Title: Drosophila melanogaster ACAT – Acetyl-CoA acetyltransferase 2

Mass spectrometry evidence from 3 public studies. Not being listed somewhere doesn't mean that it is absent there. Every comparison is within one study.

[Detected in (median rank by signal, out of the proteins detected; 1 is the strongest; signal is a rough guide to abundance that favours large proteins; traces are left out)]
  prepupa; no. 4000 of 6900 (1 study)

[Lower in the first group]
  P. entomophila infection (16 h) vs uninfected [dissected guts of adult male Drosophila melanogaster]: 2.1-fold (n=5)
  P. entomophila infection (16 h) vs uninfected [dissected guts of adult female Drosophila melanogaster]: 7.3-fold (n=5)
  salm knockdown vs wild type [indirect flight muscles of adult Drosophila melanogaster]: 1.5-fold (n=2)

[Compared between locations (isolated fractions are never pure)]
  jump muscle vs flight muscle [Drosophila melanogaster]: 2.5-fold lower (n=2)